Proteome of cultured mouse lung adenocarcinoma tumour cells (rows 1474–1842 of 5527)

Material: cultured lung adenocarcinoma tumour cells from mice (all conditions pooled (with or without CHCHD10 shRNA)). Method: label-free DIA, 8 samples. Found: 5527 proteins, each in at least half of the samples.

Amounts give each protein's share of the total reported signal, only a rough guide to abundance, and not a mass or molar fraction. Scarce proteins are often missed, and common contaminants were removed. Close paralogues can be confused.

Gene	Description	Amount (ppm)	Detected in
Dnajc9	DnaJ homolog subfamily C member 9	85	8/8
Tmx1	Thioredoxin-related transmembrane protein 1	85	8/8
Trmt1	tRNA (guanine(26)-N(2))-dimethyltransferase	85	8/8
Bicd2	Protein bicaudal D homolog 2	85	8/8
Glul	Glutamine synthetase	85	8/8
Hadh	Hydroxyacyl-coenzyme A dehydrogenase, mitochondrial	85	8/8
Ube2o	(E3-independent) E2 ubiquitin-conjugating enzyme UBE2O	85	8/8
Mlf2	Myeloid leukemia factor 2	85	8/8
Pin1	Peptidyl-prolyl cis-trans isomerase NIMA-interacting 1	85	8/8
Soat1	Sterol O-acyltransferase 1	85	8/8
Larp7	La-related protein 7	84	8/8
Kif2c	Kinesin-like protein KIF2C	84	8/8
Erp29	Endoplasmic reticulum resident protein 29	84	8/8
Paf1	RNA polymerase II-associated factor 1 homolog	84	8/8
Tax1bp1	Tax1-binding protein 1 homolog	84	8/8
Abcb10	ATP-binding cassette sub-family B member 10, mitochondrial	84	8/8
Cdc42bpb	Serine/threonine-protein kinase MRCK beta	84	8/8
Scrib	Protein scribble homolog	84	8/8
Pkn2	Serine/threonine-protein kinase N2	84	8/8
Kif2a	Kinesin-like protein KIF2A	84	8/8
Adnp	Activity-dependent neuroprotector homeobox protein	84	8/8
Hadhb	Trifunctional enzyme subunit beta, mitochondrial	84	8/8
Zfr	Zinc finger RNA-binding protein	84	8/8
Rpp30	Ribonuclease P protein subunit p30	84	8/8
Ankrd17	Ankyrin repeat domain-containing protein 17	84	8/8
Tradd	Tumor necrosis factor receptor type 1-associated DEATH domain protein	83	8/8
Rfc3	Replication factor C subunit 3	83	8/8
Cluh	Clustered mitochondria protein homolog	83	8/8
Ugp2	UTP--glucose-1-phosphate uridylyltransferase	83	8/8
Acsl1	Long-chain-fatty-acid--CoA ligase 1	83	8/8
Ppp3ca	Protein phosphatase 3 catalytic subunit alpha	83	8/8
Capza1	F-actin-capping protein subunit alpha-1	83	8/8
Pdxdc1	Pyridoxal-dependent decarboxylase domain-containing protein 1	83	8/8
Nqo2	Ribosyldihydronicotinamide dehydrogenase [quinone]	83	8/8
Carhsp1	Calcium-regulated heat stable protein 1	83	8/8
Rpl7l1	Large ribosomal subunit protein uL30-like 1	83	8/8
Map3k20	Mitogen-activated protein kinase kinase kinase 20	83	8/8
Arl1	ADP-ribosylation factor-like protein 1	83	8/8
Tnpo3	Transportin-3	83	8/8
RO60	RNA-binding protein Ro60	83	8/8
Fblim1	Filamin-binding LIM protein 1	83	8/8
Nln	Neurolysin, mitochondrial	82	8/8
Slc25a11	Mitochondrial 2-oxoglutarate/malate carrier protein	82	8/8
Pfkm	ATP-dependent 6-phosphofructokinase, muscle type	82	8/8
Creb1	Cyclic AMP-responsive element-binding protein 1	82	8/8
Spout1	28S rRNA (uridine-N(3))-methyltransferase	82	8/8
Cul2	Cullin-2	82	8/8
Ubr4	E3 ubiquitin-protein ligase UBR4	82	8/8
Dcaf13	DDB1- and CUL4-associated factor 13	82	8/8
Bola1	BolA-like protein 1	82	8/8
Nae1	NEDD8-activating enzyme E1 regulatory subunit	82	8/8
Srp54	Signal recognition particle subunit SRP54	82	8/8
Ppp5c	Serine/threonine-protein phosphatase 5	82	8/8
Acin1	Apoptotic chromatin condensation inducer in the nucleus	82	8/8
Mark2	Serine/threonine-protein kinase MARK2	82	8/8
Zw10	Centromere/kinetochore protein zw10 homolog	81	8/8
Sec13	Protein SEC13 homolog	81	8/8
Gfpt1	Glutamine--fructose-6-phosphate aminotransferase [isomerizing] 1	81	8/8
Rbm47	RNA-binding protein 47	81	8/8
Fads2	Acyl-CoA 6-desaturase	81	8/8
Swi5	DNA repair protein SWI5 homolog	81	8/8
Cdk9	Cyclin-dependent kinase 9	81	8/8
Ythdf1	YTH domain-containing family protein 1	81	8/8
Arhgap18	Rho GTPase-activating protein 18	81	8/8
Kras	GTPase KRas	81	8/8
Gnl3	Guanine nucleotide-binding protein-like 3	81	8/8
Cgnl1	Cingulin-like protein 1	81	8/8
Srprb	Signal recognition particle receptor subunit beta	81	8/8
Ndufa9	NADH dehydrogenase [ubiquinone] 1 alpha subcomplex subunit 9, mitochondrial	81	8/8
Maoa	Amine oxidase [flavin-containing] A	81	8/8
Pmpca	Mitochondrial-processing peptidase subunit alpha	80	8/8
Cstf2	Cleavage stimulation factor subunit 2	80	8/8
Krt20	Keratin, type I cytoskeletal 20	80	8/8
Rbm19	Probable RNA-binding protein 19	80	8/8
Ero1a	ERO1-like protein alpha	80	8/8
Cox6b1	Cytochrome c oxidase subunit 6B1	80	8/8
Twf2	Twinfilin-2	80	8/8
Ccar1	Cell division cycle and apoptosis regulator protein 1	80	8/8
Carnmt1	Carnosine N-methyltransferase	80	8/8
Tbcb	Tubulin-folding cofactor B	80	8/8
Ndufa6	NADH dehydrogenase [ubiquinone] 1 alpha subcomplex subunit 6	79	8/8
Snx3	Sorting nexin-3	79	8/8
Fermt1	Fermitin family homolog 1	79	8/8
Ube3a	Ubiquitin-protein ligase E3A	79	8/8
Utp20	Small subunit processome component 20 homolog	79	8/8
Gprc5a	Retinoic acid-induced protein 3	79	8/8
Fkbp5	Peptidyl-prolyl cis-trans isomerase FKBP5	79	8/8
Cstf2t	Cleavage stimulation factor subunit 2 tau variant	79	8/8
Pgm1	Phosphoglucomutase-1	79	8/8
Ppfibp1	Liprin-beta-1	79	8/8
Srsf10	Serine/arginine-rich splicing factor 10	79	8/8
Upf2	Regulator of nonsense transcripts 2	79	8/8
Mnat1	CDK-activating kinase assembly factor MAT1	78	8/8
Cit	Citron Rho-interacting kinase	78	8/8
Ccdc50	Coiled-coil domain-containing protein 50	78	8/8
Mettl16	RNA N(6)-adenosine-methyltransferase METTL16	78	8/8
Katna1	Katanin p60 ATPase-containing subunit A1	78	8/8
Kti12	Protein KTI12 homolog	78	8/8
Ldlr	Low-density lipoprotein receptor	78	8/8
Dap3	Small ribosomal subunit protein mS29	78	8/8
Pspc1	Paraspeckle component 1	78	8/8
Top2b	DNA topoisomerase 2-beta	78	8/8
Prpf38b	Pre-mRNA-splicing factor 38B	78	8/8
Cenpv	Centromere protein V	78	8/8
Mpp1	55 kDa erythrocyte membrane protein	78	8/8
Klc1	Kinesin light chain 1	78	8/8
Prxl2a	Peroxiredoxin-like 2A	78	8/8
Sae1	SUMO-activating enzyme subunit 1	77	8/8
Arfgef2	Brefeldin A-inhibited guanine nucleotide-exchange protein 2	77	8/8
Xrcc5	X-ray repair cross-complementing protein 5	77	8/8
Dnajc7	DnaJ homolog subfamily C member 7	77	8/8
Sec63	Translocation protein SEC63 homolog	77	8/8
Mrps5	Small ribosomal subunit protein uS5m	77	8/8
Cyrib	CYFIP-related Rac1 interactor B	77	8/8
Ndufaf2	NADH dehydrogenase [ubiquinone] 1 alpha subcomplex assembly factor 2	77	8/8
Mrto4	mRNA turnover protein 4 homolog	77	8/8
Nfs1	Cysteine desulfurase	77	8/8
Mta1	Metastasis-associated protein MTA1	77	8/8
Rps6ka4	Ribosomal protein S6 kinase alpha-4	77	8/8
Otud6b	Deubiquitinase OTUD6B	77	8/8
Pdcd10	Programmed cell death protein 10	77	8/8
Ptpa	Serine/threonine-protein phosphatase 2A activator	77	8/8
Sympk	Symplekin	76	8/8
Ebna1bp2	Probable rRNA-processing protein EBP2	76	8/8
Wdr18	WD repeat-containing protein 18	76	8/8
Smchd1	Structural maintenance of chromosomes flexible hinge domain-containing protein 1	76	8/8
Pi4k2b	Phosphatidylinositol 4-kinase type 2-beta	76	8/8
Brix1	Ribosome biogenesis protein BRX1 homolog	76	8/8
Ipo4	Importin-4	76	8/8
Nckap1	Nck-associated protein 1	76	8/8
Faf2	FAS-associated factor 2	76	8/8
Vps45	Vacuolar protein sorting-associated protein 45	76	8/8
Mlec	Malectin	76	8/8
Ppp6r3	Serine/threonine-protein phosphatase 6 regulatory subunit 3	76	8/8
Ddx52	Probable ATP-dependent RNA helicase DDX52	76	8/8
Cyb5b	Cytochrome b5 type B	76	8/8
Bop1	Ribosome biogenesis protein BOP1	76	8/8
Poldip3	Polymerase delta-interacting protein 3	75	8/8
Anxa8	Annexin A8	75	8/8
Dimt1	Dimethyladenosine transferase	75	8/8
Inf2	Inverted formin-2	75	8/8
Elac2	Zinc phosphodiesterase ELAC protein 2	75	8/8
Ago2	Protein argonaute-2	75	8/8
Eipr1	EARP and GARP complex-interacting protein 1	74	8/8
Glo1	Lactoylglutathione lyase	74	8/8
Ube2s	Ubiquitin-conjugating enzyme E2 S	74	8/8
Ap1b1	AP-1 complex subunit beta-1	74	8/8
Tbl3	Transducin beta-like protein 3	74	8/8
Ngdn	Neuroguidin	74	8/8
Tpx2	Targeting protein for Xklp2	74	8/8
Syap1	Synapse-associated protein 1	74	8/8
Mvp	Major vault protein	74	8/8
Zc3h18	Zinc finger CCCH domain-containing protein 18	74	8/8
Pum2	Pumilio homolog 2	74	8/8
Akt1s1	Proline-rich AKT1 substrate 1	74	8/8
Kdsr	3-ketodihydrosphingosine reductase	73	8/8
Nsa2	Ribosome biogenesis protein NSA2 homolog	73	8/8
Uhrf1	E3 ubiquitin-protein ligase UHRF1	73	8/8
Cebpz	CCAAT/enhancer-binding protein zeta	73	8/8
Ctcf	Transcriptional repressor CTCF	73	8/8
Oxsr1	Serine/threonine-protein kinase OSR1	73	8/8
Lrrc47	Leucine-rich repeat-containing protein 47	73	8/8
Sil1	Nucleotide exchange factor SIL1	73	8/8
Ptpn23	Tyrosine-protein phosphatase non-receptor type 23	73	8/8
Tbl1x	F-box-like/WD repeat-containing protein TBL1X	73	8/8
Ogdh	2-oxoglutarate dehydrogenase complex component E1	73	8/8
Csnk1a1	Casein kinase I isoform alpha	73	8/8
Arrb1	Beta-arrestin-1	73	8/8
Znf706	Zinc finger protein 706	73	8/8
Lrrc40	Leucine-rich repeat-containing protein 40	73	8/8
Nxn	Nucleoredoxin	73	8/8
Lima1	LIM domain and actin-binding protein 1	73	8/8
Cdk5	Cyclin-dependent kinase 5	72	8/8
Spag9	C-Jun-amino-terminal kinase-interacting protein 4	72	8/8
Sfxn3	Sideroflexin-3	72	8/8
Drg2	Developmentally-regulated GTP-binding protein 2	72	8/8
Gapvd1	GTPase-activating protein and VPS9 domain-containing protein 1	72	8/8
Pbrm1	Protein polybromo-1	72	8/8
Golga3	Golgin subfamily A member 3	72	8/8
Atxn2l	Ataxin-2-like protein	72	8/8
Cope	Coatomer subunit epsilon	72	8/8
Srpra	Signal recognition particle receptor subunit alpha	72	8/8
Sec23b	Protein transport protein Sec23B	72	8/8
Nol4l	Nucleolar protein 4-like	72	8/8
Esyt1	Extended synaptotagmin-1	72	8/8
Pcmt1	Protein-L-isoaspartate(D-aspartate) O-methyltransferase	72	8/8
Gtpbp1	GTP-binding protein 1	72	8/8
Map3k5	Mitogen-activated protein kinase kinase kinase 5	72	8/8
Yap1	Transcriptional coactivator YAP1	72	8/8
Pml	Protein PML	72	8/8
Pafah1b3	Platelet-activating factor acetylhydrolase IB subunit alpha1	71	8/8
Zpr1	Zinc finger protein ZPR1	71	8/8
Slc4a4	Electrogenic sodium bicarbonate cotransporter 1	71	8/8
Hsbp1	Heat shock factor-binding protein 1	71	7/8
Prkcd	Protein kinase C delta type	71	8/8
Iws1	Protein IWS1 homolog	71	8/8
Agfg1	Arf-GAP domain and FG repeat-containing protein 1	71	8/8
Wipi2	WD repeat domain phosphoinositide-interacting protein 2	71	8/8
Gsk3a	Glycogen synthase kinase-3 alpha	71	8/8
Pik3r2	Phosphatidylinositol 3-kinase regulatory subunit beta	71	8/8
Ndufb10	NADH dehydrogenase [ubiquinone] 1 beta subcomplex subunit 10	71	8/8
Rrp1	Ribosomal RNA processing protein 1 homolog A	71	8/8
Apeh	Acylamino-acid-releasing enzyme	71	8/8
Clu	Clusterin	71	8/8
Dhrs1	Dehydrogenase/reductase SDR family member 1	71	8/8
Ints6	Integrator complex subunit 6	71	5/8
Mapk3	Mitogen-activated protein kinase 3	71	8/8
Atp13a1	Endoplasmic reticulum transmembrane helix translocase	71	8/8
Adss1	Adenylosuccinate synthetase isozyme 1	71	8/8
Mthfd1l	Monofunctional C1-tetrahydrofolate synthase, mitochondrial	71	8/8
Gmnn	Geminin	70	6/8
Prpf3	U4/U6 small nuclear ribonucleoprotein Prp3	70	8/8
Huwe1	E3 ubiquitin-protein ligase HUWE1	70	8/8
Igf2bp2	Insulin-like growth factor 2 mRNA-binding protein 2	70	8/8
Sh3pxd2b	SH3 and PX domain-containing protein 2B	70	8/8
Q80X32	UPF0461 protein C5orf24 homolog	70	8/8
Prc1	Protein regulator of cytokinesis 1	70	8/8
Znf593	Zinc finger protein 593	70	8/8
Ensa	Alpha-endosulfine	70	8/8
Nisch	Nischarin	70	8/8
Pbdc1	Protein PBDC1	70	8/8
Abcb1b	ATP-dependent translocase ABCB1	70	8/8
Pex19	Peroxisomal biogenesis factor 19	70	8/8
Rbms1	RNA-binding motif, single-stranded-interacting protein 1	70	8/8
Sf1	Splicing factor 1	70	8/8
Sap30bp	SAP30-binding protein	70	8/8
Polr2g	DNA-directed RNA polymerase II subunit RPB7	70	8/8
Zc3hav1	Zinc finger CCCH-type antiviral protein 1	70	8/8
Brox	BRO1 domain-containing protein BROX	70	8/8
Hspa1b/Hspa1a	Heat shock 70 kDa protein 1B	70	8/8
Pfkp	ATP-dependent 6-phosphofructokinase, platelet type	70	8/8
Pcnt	Pericentrin	69	8/8
Ubl4a	Ubiquitin-like protein 4A	69	8/8
Nup160	Nuclear pore complex protein Nup160	69	8/8
Prmt3	Protein arginine N-methyltransferase 3	69	8/8
Eml1	Echinoderm microtubule-associated protein-like 1	69	8/8
Seh1l	Nucleoporin SEH1	69	8/8
Sun1	SUN domain-containing protein 1	69	8/8
Rcn2	Reticulocalbin-2	69	8/8
Eef1b	Elongation factor 1-beta	69	8/8
Atp6v1c1	V-type proton ATPase subunit C 1	69	8/8
Xpot	Exportin-T	69	8/8
Cggbp1	CGG triplet repeat-binding protein 1	69	8/8
Stom	Stomatin	69	8/8
Mrpl39	Large ribosomal subunit protein mL39	69	8/8
Isy1	Pre-mRNA-splicing factor ISY1 homolog	69	8/8
Noc4l	Nucleolar complex protein 4 homolog	69	8/8
Mob4	MOB-like protein phocein	69	8/8
Ccdc6	Coiled-coil domain-containing protein 6	68	8/8
Txnl4a	Thioredoxin-like protein 4A	68	8/8
Pak1ip1	p21-activated protein kinase-interacting protein 1	68	8/8
Nufip2	FMR1-interacting protein NUFIP2	68	8/8
Pum3	Pumilio homolog 3	68	8/8
Ndufaf7	Protein arginine methyltransferase NDUFAF7, mitochondrial	68	8/8
Lyrm4	LYR motif-containing protein 4	68	8/8
Prim2	DNA primase large subunit	68	8/8
Dnm1l	Dynamin-1-like protein	68	8/8
Calcoco1	Calcium-binding and coiled-coil domain-containing protein 1	68	8/8
Rps6ka3	Ribosomal protein S6 kinase alpha-3	68	8/8
Dis3	Exosome complex exonuclease RRP44	68	8/8
Zranb2	Zinc finger Ran-binding domain-containing protein 2	68	8/8
Srp68	Signal recognition particle subunit SRP68	68	8/8
Ergic1	Endoplasmic reticulum-Golgi intermediate compartment protein 1	68	8/8
Mavs	Mitochondrial antiviral-signaling protein	68	8/8
Akr1a1	Aldo-keto reductase family 1 member A1	68	8/8
Exosc5	Exosome complex component RRP46	68	8/8
Nat10	RNA cytidine acetyltransferase	68	8/8
Mesd	LRP chaperone MESD	68	8/8
Golga2	Golgin subfamily A member 2	68	8/8
Rnmt	mRNA cap guanine-N(7) methyltransferase	68	8/8
Ndrg3	Protein NDRG3	68	8/8
Rfc1	Replication factor C subunit 1	67	8/8
Kifc1	Kinesin-like protein KIFC1	67	8/8
Ppp1r7	Protein phosphatase 1 regulatory subunit 7	67	8/8
Xrcc6	X-ray repair cross-complementing protein 6	67	8/8
Cacnb2	Voltage-dependent L-type calcium channel subunit beta-2	67	8/8
Diaph1	Protein diaphanous homolog 1	67	8/8
Bub1b	Mitotic checkpoint serine/threonine-protein kinase BUB1 beta	67	8/8
Adpgk	ADP-dependent glucokinase	67	8/8
Akt1	RAC-alpha serine/threonine-protein kinase	67	8/8
Rif1	Telomere-associated protein RIF1	67	8/8
Oard1	ADP-ribose glycohydrolase OARD1	67	8/8
Cox6c	Cytochrome c oxidase subunit 6C	67	8/8
Polr2a	DNA-directed RNA polymerase II subunit RPB1	67	8/8
Birc6	Dual E2 ubiquitin-conjugating enzyme/E3 ubiquitin-protein ligase BIRC6	66	8/8
Slc12a7	Solute carrier family 12 member 7	66	8/8
Acaca	Acetyl-CoA carboxylase 1	66	8/8
Cops4	COP9 signalosome complex subunit 4	66	8/8
Mrps22	Small ribosomal subunit protein mS22	66	8/8
Arid1a	AT-rich interactive domain-containing protein 1A	66	8/8
Pgp	Glycerol-3-phosphate phosphatase	66	8/8
Cops7a	COP9 signalosome complex subunit 7a	66	8/8
Ftsj3	pre-rRNA 2'-O-ribose RNA methyltransferase FTSJ3	66	8/8
Stambpl1	AMSH-like protease	66	8/8
Cdc40	Pre-mRNA-processing factor 17	66	8/8
Ogt	UDP-N-acetylglucosamine--peptide N-acetylglucosaminyltransferase 110 kDa subunit	65	8/8
Rab11fip1	Rab11 family-interacting protein 1	65	8/8
Znhit6	Box C/D snoRNA protein 1	65	7/8
Preb	Guanine nucleotide-exchange factor SEC12	65	8/8
Plrg1	Pleiotropic regulator 1	65	8/8
Ado	2-aminoethanethiol dioxygenase	65	8/8
Poldip2	Polymerase delta-interacting protein 2	65	8/8
Wbp2	WW domain-binding protein 2	65	8/8
Afg3l2	Mitochondrial inner membrane m-AAA protease component AFG3L2	65	8/8
Ddx56	Probable ATP-dependent RNA helicase DDX56	65	8/8
Lrrc8c	Volume-regulated anion channel subunit LRRC8C	65	8/8
Gpn3	GPN-loop GTPase 3	65	8/8
Uap1l1	UDP-N-acetylhexosamine pyrophosphorylase-like protein 1	65	8/8
Cdh1	Cadherin-1	65	8/8
Gga1	ADP-ribosylation factor-binding protein GGA1	64	8/8
S100a6	Protein S100-A6	64	8/8
Fscn1	Fascin	64	8/8
Hpf1	Histone PARylation factor 1	64	8/8
Gsdme	Gasdermin-E	64	8/8
Mob1b/Mob1a	MOB kinase activator 1B	64	8/8
Ephx2	Bifunctional epoxide hydrolase 2	64	8/8
Pigu	GPI-anchor transamidase component PIGU	64	8/8
Wdr44	WD repeat-containing protein 44	64	8/8
Gtf2b	Transcription initiation factor IIB	64	8/8
Hsd17b11	Estradiol 17-beta-dehydrogenase 11	64	8/8
Dnajb11	DnaJ homolog subfamily B member 11	64	8/8
Smarca4	SWI/SNF-related matrix-associated actin-dependent regulator of chromatin subfamily A member 4	64	8/8
Hp1bp3	Heterochromatin protein 1-binding protein 3	64	8/8
Arpc5l	Actin-related protein 2/3 complex subunit 5-like protein	64	8/8
Nop16	Nucleolar protein 16	64	8/8
Srpk1	SRSF protein kinase 1	63	8/8
Strn3	Striatin-3	63	8/8
Rprd1b	Regulation of nuclear pre-mRNA domain-containing protein 1B	63	8/8
Wdr12	Ribosome biogenesis protein WDR12	63	8/8
Esyt2	Extended synaptotagmin-2	63	8/8
Gabpa	GA-binding protein alpha chain	63	8/8
Prkaa1	5'-AMP-activated protein kinase catalytic subunit alpha-1	63	8/8
Rrp9	U3 small nucleolar RNA-interacting protein 2	63	8/8
Bub1	Mitotic checkpoint serine/threonine-protein kinase BUB1	63	8/8
Prrc2b	Protein PRRC2B	63	8/8
Vps4b	Vacuolar protein sorting-associated protein 4B	63	8/8
Kdm2a	Lysine-specific demethylase 2A	63	8/8
Eif2b2	Translation initiation factor eIF2B subunit beta	63	8/8
Taok1	Serine/threonine-protein kinase TAO1	63	8/8
Iars2	Isoleucine--tRNA ligase, mitochondrial	63	8/8
Nup54	Nuclear pore complex protein Nup54	63	8/8
Rbm22	Pre-mRNA-splicing factor RBM22	63	8/8
Lama5	Laminin subunit alpha-5	63	8/8
Suz12	Polycomb protein Suz12	63	8/8
F11r	Junctional adhesion molecule A	62	8/8
Psma2	Proteasome subunit alpha type-2	62	8/8
Rsrc2	Arginine/serine-rich coiled-coil protein 2	62	8/8
Tst	Thiosulfate sulfurtransferase	62	8/8
Prpsap2	Phosphoribosyl pyrophosphate synthase-associated protein 2	62	8/8
Tecr	Very-long-chain enoyl-CoA reductase	62	8/8
Cryzl1	Quinone oxidoreductase-like protein 1	62	8/8
Nup98	Nuclear pore complex protein Nup98-Nup96	62	8/8
Wdr5	WD repeat-containing protein 5	62	8/8
Cxadr	Coxsackievirus and adenovirus receptor homolog	62	8/8
Nup85	Nuclear pore complex protein Nup85	62	8/8
Nomo1	BOS complex subunit NOMO1	62	8/8
Prkra	Interferon-inducible double-stranded RNA-dependent protein kinase activator A	62	8/8
Psmb3	Proteasome subunit beta type-3	62	8/8
U2af1	Splicing factor U2AF 35 kDa subunit	62	8/8
Leo1	RNA polymerase-associated protein LEO1	62	8/8
Cdca8	Borealin	62	8/8
Cpsf1	Cleavage and polyadenylation specificity factor subunit 1	62	8/8
Map2k4	Dual specificity mitogen-activated protein kinase kinase 4	62	8/8
Ube2h	Ubiquitin-conjugating enzyme E2 H	61	8/8
Cul5	Cullin-5	61	8/8
Mtarc2	Mitochondrial amidoxime reducing component 2	61	8/8
H2-K1	H-2 class I histocompatibility antigen, K-B alpha chain	61	8/8
Rcc1	Regulator of chromosome condensation	61	8/8
Prep	Prolyl endopeptidase	61	8/8